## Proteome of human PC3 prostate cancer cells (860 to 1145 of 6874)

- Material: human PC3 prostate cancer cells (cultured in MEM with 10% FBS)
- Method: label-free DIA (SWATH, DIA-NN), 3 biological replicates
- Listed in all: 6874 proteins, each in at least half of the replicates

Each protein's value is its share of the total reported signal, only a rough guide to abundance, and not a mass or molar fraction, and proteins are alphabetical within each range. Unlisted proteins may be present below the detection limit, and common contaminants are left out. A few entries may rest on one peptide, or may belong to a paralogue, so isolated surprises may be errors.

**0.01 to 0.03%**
ABHD14B (Putative protein-lysine deacylase ABHD14B) [Q96IU4]; ACADM (Medium-chain specific acyl-CoA dehydrogenase, mitochondrial) [P11310]; ACOT9 (Acyl-coenzyme A thioesterase 9, mitochondrial) [Q9Y305]; ACSF2 (Medium-chain acyl-CoA ligase ACSF2, mitochondrial) [Q96CM8]; ADISSP (Adipose-secreted signaling protein) [Q9GZN8]; ADRM1 (Proteasomal ubiquitin receptor ADRM1) [Q16186]; AIFM1 (Apoptosis-inducing factor 1, mitochondrial) [O95831]; AIMP1 (Aminoacyl tRNA synthase complex-interacting multifunctional protein 1) [Q12904]; AIMP2 (Aminoacyl tRNA synthase complex-interacting multifunctional protein 2) [Q13155]; AKR1A1 (Aldo-keto reductase family 1 member A1) [P14550]; ANKFY1 (Rabankyrin-5) [Q9P2R3].
ANPEP (Aminopeptidase N) [P15144]; ANXA3 (Annexin A3) [P12429]; AP1B1 (AP-1 complex subunit beta-1) [Q10567]; AP1M1 (AP-1 complex subunit mu-1) [Q9BXS5]; ARHGAP1 (Rho GTPase-activating protein 1) [Q07960]; ARHGAP29 (Rho GTPase-activating protein 29) [Q52LW3]; ARPC5L (Actin-related protein 2/3 complex subunit 5-like protein) [Q9BPX5]; ATP5ME (ATP synthase F(0) complex subunit e, mitochondrial) [P56385]; ATP5MF (ATP synthase F(0) complex subunit f, mitochondrial) [P56134]; ATP5MJ (ATP synthase F(0) complex subunit j, mitochondrial) [P56378]; ATP6V1C1 (V-type proton ATPase subunit C 1) [P21283].
BAG6 (Large proline-rich protein BAG6) [P46379]; BLTP2 (Bridge-like lipid transfer protein family member 2) [Q14667]; BPNT1 (3'(2'),5'-bisphosphate nucleotidase 1) [O95861]; BTF3L4 (Transcription factor BTF3 homolog 4) [Q96K17]; BZW2 (eIF5-mimic protein 1) [Q9Y6E2]; C8orf82 (UPF0598 protein C8orf82) [Q6P1X6]; CAB39 (Calcium-binding protein 39) [Q9Y376]; CACYBP (Calcyclin-binding protein) [Q9HB71]; CAMK2G (Calcium/calmodulin-dependent protein kinase type II subunit gamma) [Q13555]; CAPRIN1 (Caprin-1) [Q14444]; CARS1 (Cysteine--tRNA ligase, cytoplasmic) [P49589].
CBX3 (Chromobox protein homolog 3) [Q13185]; CCAR2 (Cell cycle and apoptosis regulator protein 2) [Q8N163]; CCDC6 (Coiled-coil domain-containing protein 6) [Q16204]; CD151 (CD151 antigen) [P48509]; CD59 (CD59 glycoprotein) [P13987]; CDC42 (Cell division control protein 42 homolog) [P60953]; CDCP1 (CUB domain-containing protein 1) [Q9H5V8]; CDK5 (Cyclin-dependent kinase 5) [Q00535]; CFL2 (Cofilin-2) [Q9Y281]; CHMP2A (Charged multivesicular body protein 2a) [O43633]; CHMP4B (Charged multivesicular body protein 4b) [Q9H444].
CHMP5 (Charged multivesicular body protein 5) [Q9NZZ3]; CIRBP (Cold-inducible RNA-binding protein) [Q14011]; CISD1 (CDGSH iron-sulfur domain-containing protein 1) [Q9NZ45]; CKAP5 (Cytoskeleton-associated protein 5) [Q14008]; CNN3 (Calponin-3) [Q15417]; CNPY2 (Protein canopy homolog 2) [Q9Y2B0]; COPS5 (COP9 signalosome complex subunit 5) [Q92905]; COPS6 (COP9 signalosome complex subunit 6) [Q7L5N1]; COPZ1 (Coatomer subunit zeta-1) [P61923]; COX5A (Cytochrome c oxidase subunit 5A, mitochondrial) [P20674]; CPOX (Oxygen-dependent coproporphyrinogen-III oxidase, mitochondrial) [P36551].
CPT1A (Carnitine O-palmitoyltransferase 1, liver isoform) [P50416]; CRKL (Crk-like protein) [P46109]; CRTAP (Cartilage-associated protein) [O75718]; CRYZ (Quinone oxidoreductase) [Q08257]; CSDE1 (Cold shock domain-containing protein E1) [O75534]; CSNK2A1 (Casein kinase II subunit alpha) [P68400]; CTNND1 (Catenin delta-1) [O60716]; CTPS1 (CTP synthase 1) [P17812]; CYB5R1 (NADH-cytochrome b5 reductase 1) [Q9UHQ9]; CYBC1 (Cytochrome b-245 chaperone 1) [Q9BQA9]; DBN1 (Drebrin) [Q16643].
DDAH1 (N(G),N(G)-dimethylarginine dimethylaminohydrolase 1) [O94760]; DDAH2 (Putative hydrolase DDAH2) [O95865]; DHX30 (ATP-dependent RNA helicase DHX30) [Q7L2E3]; DNAJC8 (DnaJ homolog subfamily C member 8) [O75937]; DNAJC9 (DnaJ homolog subfamily C member 9) [Q8WXX5]; DPM1 (Dolichol-phosphate mannosyltransferase subunit 1) [O60762]; DPYD (Dihydropyrimidine dehydrogenase [NADP(+)]) [Q12882]; DRAP1 (Dr1-associated corepressor) [Q14919]; DUSP3 (Dual specificity protein phosphatase 3) [P51452]; DYNC1LI1 (Cytoplasmic dynein 1 light intermediate chain 1) [Q9Y6G9]; DYNLL1 (Dynein light chain 1, cytoplasmic) [P63167].
EDF1 (Endothelial differentiation-related factor 1) [O60869]; EFTUD2 (116 kDa U5 small nuclear ribonucleoprotein component) [Q15029]; EIF2B2 (Translation initiation factor eIF2B subunit beta) [P49770]; EIF3C (Eukaryotic translation initiation factor 3 subunit C) [Q99613]; EIF3D (Eukaryotic translation initiation factor 3 subunit D) [O15371]; EIF3J (Eukaryotic translation initiation factor 3 subunit J) [O75822]; EIF3K (Eukaryotic translation initiation factor 3 subunit K) [Q9UBQ5]; EIF4E (Eukaryotic translation initiation factor 4E) [P06730]; EIF4G2 (Eukaryotic translation initiation factor 4 gamma 2) [P78344]; EIF5B (Eukaryotic translation initiation factor 5B) [O60841]; ELOC (Elongin-C) [Q15369].
EPS8L2 (Epidermal growth factor receptor kinase substrate 8-like protein 2) [Q9H6S3]; ERGIC1 (Endoplasmic reticulum-Golgi intermediate compartment protein 1) [Q969X5]; ESD (S-formylglutathione hydrolase) [P10768]; ESYT2 (Extended synaptotagmin-2) [A0FGR8]; EWSR1 (RNA-binding protein EWS) [Q01844]; FADS2 (Acyl-CoA 6-desaturase) [O95864]; FAF2 (FAS-associated factor 2) [Q96CS3]; FAM3C (Protein FAM3C) [Q92520]; FARSB (Phenylalanine--tRNA ligase beta subunit) [Q9NSD9]; FKBP10 (Peptidyl-prolyl cis-trans isomerase FKBP10) [Q96AY3]; FUBP1 (Far upstream element-binding protein 1) [Q96AE4].
GBE1 (1,4-alpha-glucan-branching enzyme) [Q04446]; GCA (Grancalcin) [P28676]; GCAT (2-amino-3-ketobutyrate coenzyme A ligase, mitochondrial) [O75600]; GLB1 (Beta-galactosidase) [P16278]; GLOD4 (Glyoxalase domain-containing protein 4) [Q9HC38]; GLUD1 (Glutamate dehydrogenase 1, mitochondrial) [P00367]; GMPPB (Mannose-1-phosphate guanylyltransferase catalytic subunit beta) [Q9Y5P6]; GNS (N-acetylglucosamine-6-sulfatase) [P15586]; GORASP2 (Golgi reassembly-stacking protein 2) [Q9H8Y8]; GOT1 (Aspartate aminotransferase, cytoplasmic) [P17174]; GPD1L (Glycerol-3-phosphate dehydrogenase 1-like protein) [Q8N335].
GPD2 (Glycerol-3-phosphate dehydrogenase, mitochondrial) [P43304]; GPHN (Gephyrin) [Q9NQX3]; GRB2 (Growth factor receptor-bound protein 2) [P62993]; GRPEL1 (GrpE protein homolog 1, mitochondrial) [Q9HAV7]; GSN (Gelsolin) [P06396]; GSTM3 (Glutathione S-transferase Mu 3) [P21266]; GTF2I (General transcription factor II-I) [P78347]; HADH (Hydroxyacyl-coenzyme A dehydrogenase, mitochondrial) [Q16836]; HARS1 (Histidine--tRNA ligase, cytoplasmic) [P12081]; HIBADH (3-hydroxyisobutyrate dehydrogenase, mitochondrial) [P31937]; HK2 (Hexokinase-2) [P52789].
HMGA1 (High mobility group protein HMG-I/HMG-Y) [P17096]; HMGB3 (High mobility group protein B3) [O15347]; HNRNPA3 (Heterogeneous nuclear ribonucleoprotein A3) [P51991]; HNRNPR (Heterogeneous nuclear ribonucleoprotein R) [O43390]; HNRNPUL2 (Heterogeneous nuclear ribonucleoprotein U-like protein 2) [Q1KMD3]; HSPH1 (Heat shock protein 105 kDa) [Q92598]; IDH2 (Isocitrate dehydrogenase [NADP], mitochondrial) [P48735]; IGF2BP2 (Insulin-like growth factor 2 mRNA-binding protein 2) [Q9Y6M1]; IL18 (Interleukin-18) [Q14116]; ITGB4 (Integrin beta-4) [P16144]; IVD (Isovaleryl-CoA dehydrogenase, mitochondrial) [P26440].
KIF5B (Kinesin-1 heavy chain) [P33176]; KTN1 (Kinectin) [Q86UP2]; LAMA5 (Laminin subunit alpha-5) [O15230]; LANCL1 (Glutathione S-transferase LANCL1) [O43813]; LAP3 (Cytosol aminopeptidase) [P28838]; LARS1 (Leucine--tRNA ligase, cytoplasmic) [Q9P2J5]; LTA4H (Leukotriene A-4 hydrolase) [P09960]; LXN (Latexin) [Q9BS40]; LYPLA2 (Acyl-protein thioesterase 2) [O95372]; MAGOHB (Protein mago nashi homolog 2) [Q96A72]; MANF (Mesencephalic astrocyte-derived neurotrophic factor) [P55145].
MAP1B (Microtubule-associated protein 1B) [P46821]; MAPK1 (Mitogen-activated protein kinase 1) [P28482]; MAPK14 (Mitogen-activated protein kinase 14) [Q16539]; MBOAT7 (Membrane-bound acylglycerophosphatidylinositol O-acyltransferase MBOAT7) [Q96N66]; MCM3 (DNA replication licensing factor MCM3) [P25205]; MGST2 (Microsomal glutathione S-transferase 2) [Q99735]; MYADM (Myeloid-associated differentiation marker) [Q96S97]; MYO1C (Unconventional myosin-Ic) [O00159]; MYO3B (Myosin-IIIb) [Q8WXR4]; NCSTN (Nicastrin) [Q92542]; NDUFB4 (NADH dehydrogenase [ubiquinone] 1 beta subcomplex subunit 4) [O95168].
NEFL (Neurofilament light polypeptide) [P07196]; NENF (Neudesin) [Q9UMX5]; NFKB2 (Nuclear factor NF-kappa-B p100 subunit) [Q00653]; NIPSNAP1 (Protein NipSnap homolog 1) [Q9BPW8]; NIPSNAP2 (Protein NipSnap homolog 2) [O75323]; NIT2 (Omega-amidase NIT2) [Q9NQR4]; NOP56 (Nucleolar protein 56) [O00567]; NQO1 (NAD(P)H dehydrogenase [quinone] 1) [P15559]; NSDHL (Sterol-4-alpha-carboxylate 3-dehydrogenase, decarboxylating) [Q15738]; NT5C2 (Cytosolic purine 5'-nucleotidase) [P49902]; NUP107 (Nuclear pore complex protein Nup107) [P57740].
NUP210 (Nuclear pore membrane glycoprotein 210) [Q8TEM1]; NUP93 (Nuclear pore complex protein Nup93) [Q8N1F7]; OAS2 (2'-5'-oligoadenylate synthase 2) [P29728]; OAT (Ornithine aminotransferase, mitochondrial) [P04181]; OGDH (2-oxoglutarate dehydrogenase complex component E1) [Q02218]; P3H1 (Prolyl 3-hydroxylase 1) [Q32P28]; PABPC4 (Polyadenylate-binding protein 4) [Q13310]; PAIP1 (Polyadenylate-binding protein-interacting protein 1) [Q9H074]; PAPSS2 (Bifunctional 3'-phosphoadenosine 5'-phosphosulfate synthase 2) [O95340]; PARP9 (Protein mono-ADP-ribosyltransferase PARP9) [Q8IXQ6]; PBDC1 (Protein PBDC1) [Q9BVG4].
PCMT1 (Protein-L-isoaspartate(D-aspartate) O-methyltransferase) [P22061]; PCYOX1 (Prenylcysteine oxidase 1) [Q9UHG3]; PDCD11 (Protein RRP5 homolog) [Q14690]; PEPD (Xaa-Pro dipeptidase) [P12955]; PGM2 (Phosphopentomutase) [Q96G03]; PGM3 (Phosphoacetylglucosamine mutase) [O95394]; PICALM (Phosphatidylinositol-binding clathrin assembly protein) [Q13492]; PIN1 (Peptidyl-prolyl cis-trans isomerase NIMA-interacting 1) [Q13526]; PITPNB (Phosphatidylinositol transfer protein beta isoform) [P48739]; PITRM1 (Presequence protease, mitochondrial) [Q5JRX3]; PLOD1 (Procollagen-lysine,2-oxoglutarate 5-dioxygenase 1) [Q02809].
PLP2 (Proteolipid protein 2) [Q04941]; PNPO (Pyridoxine-5'-phosphate oxidase) [Q9NVS9]; POFUT2 (GDP-fucose protein O-fucosyltransferase 2) [Q9Y2G5]; PPIF (Peptidyl-prolyl cis-trans isomerase F, mitochondrial) [P30405]; PPME1 (Protein phosphatase methylesterase 1) [Q9Y570]; PPP1CB (Serine/threonine-protein phosphatase PP1-beta catalytic subunit) [P62140]; PPP3CA (Protein phosphatase 3 catalytic subunit alpha) [Q08209]; PRKDC (DNA-dependent protein kinase catalytic subunit) [P78527]; PRMT5 (Protein arginine N-methyltransferase 5) [O14744]; PRPF40A (Pre-mRNA-processing factor 40 homolog A) [O75400]; PRPF8 (Pre-mRNA-processing-splicing factor 8) [Q6P2Q9].
PSAT1 (Phosphoserine aminotransferase) [Q9Y617]; PSMB5 (Proteasome subunit beta type-5) [P28074]; PSMC6 (26S proteasome regulatory subunit 10B) [P62333]; PSMD1 (26S proteasome non-ATPase regulatory subunit 1) [Q99460]; PSMD10 (26S proteasome non-ATPase regulatory subunit 10) [O75832]; PSMD7 (26S proteasome non-ATPase regulatory subunit 7) [P51665]; PTGES3 (Prostaglandin E synthase 3) [Q15185]; PTMS (Parathymosin) [P20962]; PTPA (Serine/threonine-protein phosphatase 2A activator) [Q15257]; PYCR1 (Pyrroline-5-carboxylate reductase 1, mitochondrial) [P32322]; RAB18 (Ras-related protein Rab-18) [Q9NP72].
RAB1A (Ras-related protein Rab-1A) [P62820]; RAB3D (Ras-related protein Rab-3D) [O95716]; RALY (RNA-binding protein Raly) [Q9UKM9]; RANBP3 (Ran-binding protein 3) [Q9H6Z4]; RANGAP1 (Ran GTPase-activating protein 1) [P46060]; RBM3 (RNA-binding protein 3) [P98179]; RBM4 (RNA-binding protein 4) [Q9BWF3]; RBMX (RNA-binding motif protein, X chromosome) [P38159]; RCC2 (Protein RCC2) [Q9P258]; RDX (Radixin) [P35241]; RIC8A (Chaperone Ric-8A) [Q9NPQ8].
RPAP3 (RNA polymerase II-associated protein 3) [Q9H6T3]; RPS29 (Small ribosomal subunit protein uS14) [P62273]; RPS6KA1 (Ribosomal protein S6 kinase alpha-1) [Q15418]; RRM2 (Ribonucleoside-diphosphate reductase subunit M2) [P31350]; RSL1D1 (Ribosomal L1 domain-containing protein 1) [O76021]; RUVBL2 (RuvB-like 2) [Q9Y230]; S100A2 (Protein S100-A2) [P29034]; SACM1L (Phosphatidylinositol-3-phosphatase SAC1) [Q9NTJ5]; SAE1 (SUMO-activating enzyme subunit 1) [Q9UBE0]; SARNP (SAP domain-containing ribonucleoprotein) [P82979]; SCARB2 (Lysosome membrane protein 2) [Q14108].
SCRN1 (Secernin-1) [Q12765]; SCYL1 (N-terminal kinase-like protein) [Q96KG9]; SEC13 (Protein SEC13 homolog) [P55735]; SEPTIN10 (Septin-10) [Q9P0V9]; SH3BGRL (Adapter SH3BGRL) [O75368]; SKIC3 (Superkiller complex protein 3) [Q6PGP7]; SKP1 (S-phase kinase-associated protein 1) [P63208]; SLC25A1 (Tricarboxylate transport protein, mitochondrial) [P53007]; SLC25A10 (Mitochondrial dicarboxylate carrier) [Q9UBX3]; SLC25A13 (Electrogenic aspartate/glutamate antiporter SLC25A13, mitochondrial) [Q9UJS0]; SLC25A24 (Mitochondrial adenyl nucleotide antiporter SLC25A24) [Q6NUK1].
SNRNP70 (U1 small nuclear ribonucleoprotein 70 kDa) [P08621]; SNRPA1 (U2 small nuclear ribonucleoprotein A') [P09661]; SNRPGP15/SNRPG (Putative small nuclear ribonucleoprotein G-like protein 15) [A8MWD9]; SNX12 (Sorting nexin-12) [Q9UMY4]; SOD2 (Superoxide dismutase [Mn], mitochondrial) [P04179]; SPCS2 (Signal peptidase complex subunit 2) [Q15005]; SPTLC1 (Serine palmitoyltransferase 1) [O15269]; SRP72 (Signal recognition particle subunit SRP72) [O76094]; STRAP (Serine-threonine kinase receptor-associated protein) [Q9Y3F4]; STT3B (Dolichyl-diphosphooligosaccharide--protein glycosyltransferase subunit STT3B) [Q8TCJ2]; SUCLA2 (Succinate--CoA ligase [ADP-forming] subunit beta, mitochondrial) [Q9P2R7].
TECR (Very-long-chain enoyl-CoA reductase) [Q9NZ01]; TFAM (Transcription factor A, mitochondrial) [Q00059]; THYN1 (Thymocyte nuclear protein 1) [Q9P016]; TIAL1 (Nucleolysin TIAR) [Q01085]; TM9SF4 (Transmembrane 9 superfamily member 4) [Q92544]; TMED2 (Transmembrane emp24 domain-containing protein 2) [Q15363]; TMED4 (Transmembrane emp24 domain-containing protein 4) [Q7Z7H5]; TMED5 (Transmembrane emp24 domain-containing protein 5) [Q9Y3A6]; TMEM205 (Transmembrane protein 205) [Q6UW68]; TMT1B (Thiol S-methyltransferase TMT1B) [Q6UX53]; TPR (Nucleoprotein TPR) [P12270].
TRAPPC3 (Trafficking protein particle complex subunit 3) [O43617]; TRMT10C (tRNA methyltransferase 10 homolog C) [Q7L0Y3]; TTC1 (Tetratricopeptide repeat protein 1) [Q99614]; TUBB4A (Tubulin beta-4A chain) [P04350]; UBE2L3 (Ubiquitin-conjugating enzyme E2 L3) [P68036]; UBE2O ((E3-independent) E2 ubiquitin-conjugating enzyme) [Q9C0C9]; UBL5 (Ubiquitin-like protein 5) [Q9BZL1]; UGDH (UDP-glucose 6-dehydrogenase) [O60701]; UGP2 (UTP--glucose-1-phosphate uridylyltransferase) [Q16851]; UPF1 (Regulator of nonsense transcripts 1) [Q92900]; UQCRC2 (Cytochrome b-c1 complex subunit 2, mitochondrial) [P22695].
UROD (Uroporphyrinogen decarboxylase) [P06132]; USO1 (General vesicular transport factor p115) [O60763]; USP5 (Ubiquitin carboxyl-terminal hydrolase 5) [P45974]; VARS2 (Valine--tRNA ligase, mitochondrial) [Q5ST30]; VBP1 (Prefoldin subunit 3) [P61758]; VDAC3 (Non-selective voltage-gated ion channel VDAC3) [Q9Y277]; VPS11 (Vacuolar protein sorting-associated protein 11 homolog) [Q9H270]; VTI1B (Vesicle transport through interaction with t-SNAREs homolog 1B) [Q9UEU0]; XPO7 (Exportin-7) [Q9UIA9]; YARS1 (Tyrosine--tRNA ligase, cytoplasmic) [P54577]; YWHAH (14-3-3 protein eta) [Q04917].